Caenorhabditis elegans mdt-15, Mediator of RNA polymerase II transcription subunit 15

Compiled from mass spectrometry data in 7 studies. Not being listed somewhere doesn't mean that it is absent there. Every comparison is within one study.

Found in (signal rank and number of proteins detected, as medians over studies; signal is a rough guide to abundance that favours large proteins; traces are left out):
whole organism  rank 2200 of 4800 (2 studies, 1900 to 2600)
whole body  rank 2400 of 5200 (4 studies, 2100 to 3000)
L4 larva  rank 3600 of 6000 (1 study)
whole animal  rank 4000 of 6000 (1 study)

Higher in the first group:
whole adult C. elegans worms; daf-2(e1370) vs wild type, both at day 15 of adulthood: quantified only in daf-2 day 15 (n=4)

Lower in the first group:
whole adult C. elegans worms; day 15 vs day 1 of adulthood, wild type: quantified only in WT day 1 (n=4)